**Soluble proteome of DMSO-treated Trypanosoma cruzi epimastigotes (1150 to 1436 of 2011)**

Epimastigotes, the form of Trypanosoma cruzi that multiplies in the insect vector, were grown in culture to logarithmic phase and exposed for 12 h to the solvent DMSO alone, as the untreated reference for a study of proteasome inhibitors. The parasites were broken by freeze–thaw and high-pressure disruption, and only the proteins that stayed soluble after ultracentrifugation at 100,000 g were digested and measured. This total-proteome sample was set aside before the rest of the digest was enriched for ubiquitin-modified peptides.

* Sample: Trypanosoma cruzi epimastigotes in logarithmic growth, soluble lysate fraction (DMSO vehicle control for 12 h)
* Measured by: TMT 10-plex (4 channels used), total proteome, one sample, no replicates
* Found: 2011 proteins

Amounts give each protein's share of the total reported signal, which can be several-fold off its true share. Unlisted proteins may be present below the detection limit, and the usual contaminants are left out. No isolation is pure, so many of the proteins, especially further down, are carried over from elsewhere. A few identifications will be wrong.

symbol,protein,abundance (%)
C4B63_22g456c,glutaredoxin,0.023
C4B63_8g471,chaperone protein DNAj,0.023
C4B63_13g191,Uncharacterized protein,0.023
C4B63_14g184,Uncharacterized protein,0.023
C4B63_39g357,ATP synthase,0.023
C4B63_113g34,ABC transporter,0.023
C4B63_30g112,haloacid dehalogenase hydrolase,0.023
C4B63_212g12,anion-transporting ATPase-like,0.023
C4B63_9g219,dual specificity protein phosphatase,0.023
C4B63_4g500,"GDP-mannose 4,6 dehydratase",0.023
C4B63_17g115,ADP-ribosylation factor GTPase activating protein 1,0.023
C4B63_25g317,threonine synthase,0.023
C4B63_95g12,Dpy-30 motif containing protein,0.023
C4B63_49g186,ccr4-not transcription complex subunit,0.023
C4B63_35g377,Uncharacterized protein,0.023
C4B63_63g27,conserved hypothetical protein,0.023
C4B63_10g504,Protein phosphatase inhibitor 2,0.023
C4B63_83g34,Eukaryotic translation initiation factor 4 gamma 1,0.023
C4B63_52g147,Uncharacterized protein,0.023
C4B63_6g397,cation transporter,0.023
C4B63_51g114,lectin,0.023
C4B63_4g136,N-myristoyl transferase,0.023
C4B63_2g443,UDP-N-acetylglucosamine pyrophosphorylase,0.023
C4B63_9g330,GTP-binding elongation factor Tu family,0.023
C4B63_35g99,flagellar calcium-binding protein,0.023
C4B63_18g170,serine/arginine-rich protein specific kinase SRPK,0.023
C4B63_87g5,endosomal integral membrane protein,0.023
C4B63_12g222,"inositol-1,4,5-trisphosphate (IP3) 5-phosphatase",0.023
C4B63_87g8,glutamamyl carboxypeptidase,0.022
C4B63_17g254,NAD+ synthase,0.022
C4B63_9g244,Protein unc-119 homolog B,0.022
C4B63_4g246,AN1-type zinc finger protein 2B,0.022
C4B63_8g526,nucleotide-binding protein,0.022
C4B63_28g27,clathrin coat assembly protein,0.022
C4B63_2g396,Uncharacterized protein,0.022
C4B63_118g61,Transmembrane protein,0.022
C4B63_10g160,Nodulin-like domain-containing protein,0.022
C4B63_54g71,NADH-dependent fumarate reductase,0.022
C4B63_85g50,conserved hypothetical protein,0.022
C4B63_6g596,Uncharacterized protein,0.022
C4B63_13g311,ABC transporter,0.022
C4B63_43g134,cytochrome c oxidase subunit VI,0.022
C4B63_12g20,2-oxoglutarate-dependent dioxygenase tropC,0.022
C4B63_14g148,NADH dehydrogenase,0.022
C4B63_7g383,epsilon-adaptin,0.022
C4B63_238g8,Uncharacterized protein,0.022
C4B63_5g419,MSP (Major sperm protein) domain containing protein,0.022
C4B63_26g228,Eukaryotic translation initiation factor 4 gamma 2,0.022
C4B63_163g39,cysteamine dioxygenase,0.022
C4B63_8g301,"trifunctional enzyme alpha subunit, mitochondrial precursor-like protein",0.022
C4B63_4g355,60S ribosomal protein L7,0.022
C4B63_72g542c,RNA-binding protein,0.022
C4B63_11g71,conserved hypothetical protein,0.022
C4B63_11g473,DNL-type zinc finger protein,0.022
C4B63_168g19,Uncharacterized protein,0.022
C4B63_80g59,retrotransposon hot spot protein (RHS),0.022
C4B63_140g30,diphthine synthase,0.022
C4B63_11g26,Xaa-Pro aminopeptidase,0.022
C4B63_47g107,ABC transporter,0.022
C4B63_4g331,tubulin-specific chaperone,0.022
C4B63_30g133,Putative trans-acting enoyl reductase MT2525,0.022
C4B63_2g784,"glycerol kinase, glycosomal",0.022
C4B63_24g1258c,Uncharacterized protein,0.022
C4B63_2g393,Uncharacterized protein,0.022
C4B63_9g521,Uncharacterized protein,0.022
C4B63_89g178c,conserved hypothetical protein,0.022
C4B63_60g118,succinate dehydrogenase subunit,0.022
C4B63_234g11,Proteasome activator complex subunit 4 C-terminal domain-containing protein,0.022
C4B63_6g392,leucine-rich repeat protein (LRRP),0.022
C4B63_49g71,Flagellar attachment zone protein 10,0.022
C4B63_28g25,pyruvate dehydrogenase (lipoamide) kinase,0.021
C4B63_38g146,Uncharacterized protein,0.021
C4B63_10g510,26S proteasome regulatory non-ATPase subunit,0.021
C4B63_20g61,conserved hypothetical protein,0.021
C4B63_214g14,UDP-Gal or UDP-GlcNAc-dependent glycosyltransferase,0.021
C4B63_16g31,retrotransposon hot spot protein (RHS),0.021
C4B63_51g92,Coiled-coil domain-containing protein 124 homolog,0.021
C4B63_6g572,5-3 exoribonuclease A,0.021
C4B63_61g136,ER membrane protein complex subunit 2,0.021
C4B63_8g481,Uncharacterized protein,0.021
C4B63_47g388c,ribosomal protein L38,0.021
C4B63_28g91,Kinesin-13 3,0.021
C4B63_24g202,Flagellar attachment zone protein 1 conserved domain-containing protein,0.021
C4B63_32g265,cytoskeleton associated protein,0.021
C4B63_10g495,Serine/threonine-protein kinase RIO1,0.021
C4B63_53g152,ODAD1 central coiled coil region domain-containing protein,0.021
C4B63_142g9,heat shock protein DNAJ,0.021
C4B63_8g479,Uncharacterized protein,0.021
C4B63_51g96,UPF0301 protein BT 1078,0.021
C4B63_42g230,mitochondrial RNA binding protein 1,0.021
C4B63_52g151,ubiquitin/ribosomal protein S27a,0.021
C4B63_63g81,protein transport protein Sec23A,0.021
C4B63_112g19,proteasome beta 3 subunit,0.021
C4B63_9g227,ras-related protein rab-14 mitochondrial,0.021
C4B63_47g75,splicing factor ptsr1 interacting protein,0.021
C4B63_13g1005c,peptidyl-prolyl cis-trans isomerase,0.021
C4B63_22g292,deoxyhypusine synthase,0.021
C4B63_27g1,acyl-CoA binding protein,0.021
C4B63_28g149,EamA domain-containing protein,0.021
C4B63_19g110,Transducin beta-like protein 3,0.021
C4B63_41g198,Uncharacterized protein,0.021
C4B63_2g305,Hsp70-Hsp90 organizing protein 3,0.02
C4B63_4g383,mevalonate-diphosphate decarboxylase,0.02
C4B63_17g263,phosphomannose isomerase,0.02
C4B63_2g569,BAR domain-containing protein,0.02
C4B63_22g55,RWD domain-containing protein,0.02
C4B63_6g532,Putative trans-acting enoyl reductase MT2525,0.02
C4B63_22g95,conserved hypothetical protein,0.02
C4B63_30g136,Uncharacterized protein,0.02
C4B63_95g16,conserved hypothetical protein,0.02
C4B63_40g127,Uncharacterized protein,0.02
C4B63_59g550c,conserved hypothetical protein,0.02
C4B63_38g169,calpain-like cysteine peptidase,0.02
C4B63_15g15,oligosaccharyl transferase subunit,0.02
C4B63_13g304,mitochondrial RNA binding protein,0.02
C4B63_28g89,mitochondrial carrier protein,0.02
C4B63_207g2,fibrillarin,0.02
C4B63_79g89,RNA helicase,0.02
C4B63_101g6,tyrosine aminotransferase,0.02
C4B63_2g1532c,c-Myc-binding protein homolog,0.02
C4B63_80g4,Unconventional myosin,0.02
C4B63_38g82,Pescadillo homolog,0.02
C4B63_44g118,Uncharacterized protein,0.02
C4B63_40g87,WD40 repeat-containing protein,0.02
C4B63_13g41,protein kinase,0.02
C4B63_4g3069c,Cytochrome c oxidase assembly protein COX19,0.02
C4B63_23g226,Right handed beta helix domain-containing protein,0.02
C4B63_14g106,GOLD domain-containing protein,0.02
C4B63_23g89c,60S acidic ribosomal protein P2,0.02
C4B63_20g361,uracil phosphoribosyltransferase,0.02
C4B63_12g209,60S ribosomal protein L24,0.02
C4B63_34g390,retrotransposon hot spot protein (RHS),0.02
C4B63_55g91,NEDD4-like E3 ubiquitin-protein ligase WWP2,0.02
C4B63_24g173,O-6 methyl-guanine alkyl transferase,0.02
C4B63_48g131,proteasome subunit beta type-5,0.02
C4B63_21g32,flagellar protofilament ribbon protein,0.02
C4B63_63g58,Pre-rRNA-processing protein esf1,0.02
C4B63_14g92,conserved hypothetical protein,0.02
C4B63_78g37,cation-transporting ATPase,0.02
C4B63_19g29,vesicular-fusion ATPase-like protein,0.02
C4B63_27g1244c,prefoldin subunit 2,0.02
C4B63_23g249,peter pan protein,0.02
C4B63_2g768,RNA-binding protein,0.019
C4B63_63g85,40S ribosomal protein S8,0.019
C4B63_3g1106,peroxisome targeting signal 1 receptor,0.019
C4B63_34g313,"casein kinase II, alpha chain",0.019
C4B63_50g199,Glutaredoxin domain-containing protein,0.019
C4B63_27g179,Vacuolar transporter chaperone 4,0.019
C4B63_2g25,,0.019
C4B63_406g4,kinesin-like protein(fragment),0.019
C4B63_39g304,NUDIX hydrolase 3,0.019
C4B63_184g38,TPR-repeat protein,0.019
C4B63_23g76,ubiquitin carboxyl-terminal hydrolase,0.019
C4B63_78g39,RNA-editing complex protein,0.019
C4B63_18g51,Intraflagellar transport protein 46 homolog,0.019
C4B63_63g95,poly(A)-specific ribonuclease PARN,0.019
C4B63_101g32,nucleoporin interacting component (NUP93),0.019
C4B63_406g1,Uncharacterized protein,0.019
C4B63_358g1,dihydrolipoamide dehydrogenase,0.019
C4B63_42g200,bystin,0.019
C4B63_91g40,Eukaryotic translation initiation factor 3 subunit A,0.019
C4B63_19g98,RNA-binding protein,0.019
C4B63_6g118,Mitochondrial import receptor subunit ATOM46,0.019
C4B63_43g186,ATP synthase,0.019
C4B63_26g202,ribosomal protein S6,0.019
C4B63_13g258,Protein MEMO1,0.019
C4B63_6g597,"WD domain, G-beta repeat",0.019
C4B63_483g4,retrotransposon hot spot (RHS) protein,0.019
C4B63_43g5,cdc2-related kinase 1,0.019
C4B63_13g1339c,conserved hypothetical protein,0.019
C4B63_49g685c,small nuclear ribonucleoprotein,0.018
C4B63_20g114,retrotransposon hot spot (RHS) protein,0.018
C4B63_14g181,Uncharacterized protein,0.018
C4B63_20g357,Carnosine N-methyltransferase,0.018
C4B63_9g259,Uncharacterized protein,0.018
C4B63_86g2,chaperone protein DNAj,0.018
C4B63_4g328,BTB/POZ domain-containing protein KCTD4,0.018
C4B63_32g22,Uncharacterized WD repeat-containing protein C17D11.16,0.018
C4B63_33g10,EEF1A lysine methyltransferase 4,0.018
C4B63_11g484,Leucine Rich Repeat protein,0.018
C4B63_63g36,prolyl endopeptidase,0.018
C4B63_69g27,35 kDa cyclophilin,0.018
C4B63_11g52,conserved hypothetical protein,0.018
C4B63_2g795,chaperone DNAJ protein,0.018
C4B63_19g195,Nuclear pore complex protein 158,0.018
C4B63_13g1743c,RNA-binding protein,0.018
C4B63_128g59,dihydrolipoamide branched chain transacylase,0.018
C4B63_2g728,pre-rRNA-processing protein PNO1,0.018
C4B63_6g223,DNA topoisomerase II,0.018
C4B63_26g248,Uncharacterized protein,0.018
C4B63_42g78,conserved hypothetical protein,0.018
C4B63_31g219,Eukaryotic translation initiation factor 2A,0.018
C4B63_46g33,programmed cell death 6 protein-like,0.018
C4B63_7g376,Uncharacterized protein,0.018
C4B63_40g133,Casein kinase II subunit beta,0.018
C4B63_52g401c,conserved hypothetical protein,0.018
C4B63_21g106,FLA1-binding protein,0.018
C4B63_30g940c,Histone H2B variant V,0.018
C4B63_40g52,conserved hypothetical protein,0.018
C4B63_24g236,microtubule-associated protein Gb4,0.018
C4B63_380g17,MYND-type domain-containing protein,0.018
C4B63_69g154,Uncharacterized protein,0.018
C4B63_11g59,conserved hypothetical protein,0.018
C4B63_12g298,GPN-loop GTPase 3,0.018
C4B63_48g105,Major vault protein,0.018
C4B63_18g210,Translocon-associated protein subunit beta,0.018
C4B63_9g515,Tb-291 membrane associated protein,0.018
C4B63_16g105,coronin,0.018
C4B63_255g16,RNA polymerase IIA largest subunit,0.018
C4B63_18g171,"ATP synthase, epsilon chain",0.018
C4B63_79g85,nucleotide-binding protein,0.018
C4B63_27g175,FHA domain containing protein,0.018
C4B63_4g508,peptidyl-prolyl cis-trans isomerase,0.018
C4B63_43g160,Letm1 RBD domain-containing protein,0.018
C4B63_84g18,intraflagellar transport protein 57/55,0.018
C4B63_49g132,Mu-adaptin 1,0.018
C4B63_267g18,Uncharacterized protein,0.018
C4B63_39g330,Charged multivesicular body protein 4b,0.018
C4B63_18g172,Uncharacterized protein,0.017
C4B63_30g131,cystathionine beta-synthase,0.017
C4B63_70g74,cytoplasmic translation machinery associated protein,0.017
C4B63_168g33,kinesin,0.017
C4B63_42g480c,Prefoldin subunit,0.017
C4B63_4g360,UDP-galactopyranose mutase,0.017
C4B63_21g239c,Archaic translocase of outer membrane 12 kDa subunit,0.017
C4B63_42g62,"dTDP-glucose 4,6-dehydratase",0.017
C4B63_396g12,3-demethylubiquinone-9 3-methyltransferase,0.017
C4B63_58g126,ubiquitin-conjugating enzyme variant Kua homologue,0.017
C4B63_207g15,prostaglandin F synthase,0.017
C4B63_10g424,Uncharacterized protein,0.017
C4B63_29g4,double-strand-break repair protein rad21 homolog,0.017
C4B63_35g189,eukaryotic translation initiation factor 1A,0.017
C4B63_81g43,Protein BUD31 homolog,0.017
C4B63_2g92,conserved hypothetical protein,0.017
C4B63_51g180,N-acetyltransferase complex ARD1 subunit,0.017
C4B63_80g27,SNAP protein,0.017
C4B63_21g250,leucine-rich repeat protein,0.017
C4B63_4g359,UDP-galactopyranose mutase,0.017
C4B63_152g26,glycine dehydrogenase,0.017
C4B63_605g2,retrotransposon hot spot (RHS) protein,0.017
C4B63_47g71,Voltage-dependent calcium channel subunit,0.017
C4B63_313g15,amino acid transporter,0.017
C4B63_276g16,Uncharacterized protein,0.017
C4B63_2g456,Tubulin--tyrosine ligase-like protein 12,0.017
C4B63_57g111,RNA editing 3 terminal uridylyl transferase 1,0.017
C4B63_57g96,bromodomain protein,0.017
C4B63_19g723c,Protein G4,0.017
C4B63_70g77,acidocalcisomal pyrophosphatase,0.017
C4B63_60g165,Kelch domain-containing protein 4,0.017
C4B63_2g437,EF-hand domain-containing protein,0.016
C4B63_188g47,Uncharacterized protein,0.016
C4B63_77g11,tryptophanyl-tRNA synthetase,0.016
C4B63_8g50,mitochondrial RNA binding complex 1 subunit,0.016
C4B63_45g211,"acyl-CoA dehydrogenase, mitochondrial precursor",0.016
C4B63_26g301,Rab geranylgeranyl transferase component A,0.016
C4B63_188g209c,conserved hypothetical protein,0.016
C4B63_101g21,Uncharacterized protein,0.016
C4B63_101g15,"serine peptidase, Clan SC, Family S9B",0.016
C4B63_2g553,Programmed cell death 6-interacting protein,0.016
C4B63_56g101,Uncharacterized protein,0.016
C4B63_13g1708c,iron-sulfur cluster assembly protein,0.016
C4B63_7g266,Uncharacterized protein,0.016
C4B63_18g305,ADP-ribosylation factor-like protein,0.016
C4B63_6g161,Eukaryotic initiation factor 4A-1,0.016
C4B63_47g23,ascorbate peroxidase,0.016
C4B63_27g230,Uncharacterized protein,0.016
C4B63_7g1173c,ubiquitin,0.016
C4B63_51g117,PSP1 C-terminal domain-containing protein,0.016
C4B63_14g55,"hook complex protein, conserved",0.016
C4B63_2g76,aminopeptidase P,0.016
C4B63_13g194,Eukaryotic translation initiation factor 4E type 5,0.016
C4B63_12g389,flap endonuclease-1 (FEN-1),0.016
C4B63_46g19,Spindle assembly abnormal 4,0.016
C4B63_2g712,galactokinase,0.016
C4B63_21g280,ribonuclease mar1,0.016
C4B63_47g80,Gamma-soluble NSF attachment protein,0.016
C4B63_4g1482c,Outer arm dynein light chain 7,0.016
C4B63_44g250,DNA-directed RNA polymerase II subunit 2,0.016
C4B63_23g29,RNA-binding protein,0.016
C4B63_10g115,Uncharacterized protein,0.016
C4B63_14g155,Leucine-rich repeat-containing protein 74A,0.016
C4B63_2g39,vesicle-associated membrane protein,0.016
C4B63_18g240,Uncharacterized protein,0.016
C4B63_70g59,conserved hypothetical protein,0.016
C4B63_60g137,SMP-30/Gluconolaconase/LRE-like region,0.016
C4B63_47g50,conserved hypothetical protein,0.016
C4B63_85g66,"Dynein 18 kDa light chain, flagellar outer arm",0.016